**DUF2782 domain-containing protein (PP_0122), Pseudomonas putida [Q88RK7]**

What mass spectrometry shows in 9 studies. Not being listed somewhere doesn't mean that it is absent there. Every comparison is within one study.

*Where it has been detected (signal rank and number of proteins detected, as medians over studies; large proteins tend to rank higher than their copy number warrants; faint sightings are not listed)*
- cultured cells — no. 990 of 2100 (9 studies, middle half 850 to 1100)

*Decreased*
- Pseudomonas putida KT2440 strain HGL0640 cultured in M9 glucose medium; isoprenol vs no isoprenol: 1.6× (n=3)
- Pseudomonas putida KT2440 engineered strain 2595; 48 h vs 8 h in deepwell plates: 1.6× (n=3)
- Pseudomonas putida KT2440 cells; 50 uM PQQ vs DMSO, start-phase culture: 1.7× (n=4)

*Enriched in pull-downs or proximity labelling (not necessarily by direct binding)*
- Pseudomonas putida KT2440 cells labeled in situ and enriched on streptavidin; PQQ2 probe vs native PQQ: 2.1× (n=4)